Staphylococcus aureus SAOUHSC_00179 (Gfo/Idh/MocA family oxidoreductase) [Q2G1E6]

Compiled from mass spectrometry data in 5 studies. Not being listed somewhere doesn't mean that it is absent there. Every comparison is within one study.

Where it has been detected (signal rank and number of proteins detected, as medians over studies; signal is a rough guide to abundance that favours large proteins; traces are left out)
- cultured cells; #720 of 1600 (4 studies, 570 to 750)

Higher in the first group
- monensin-resistant mutant 1 vs susceptible parent strain [Staphylococcus aureus USA300 JE2 strains grown in Mueller-Hinton broth]: 1.5x (n=2)
- monensin-resistant mutant 2 vs susceptible parent strain [Staphylococcus aureus USA300 JE2 strains grown in Mueller-Hinton broth]: 3.8x (n=2)
- monensin-resistant mutant 4 vs susceptible parent strain [Staphylococcus aureus USA300 JE2 strains grown in Mueller-Hinton broth]: 1.5x (n=2)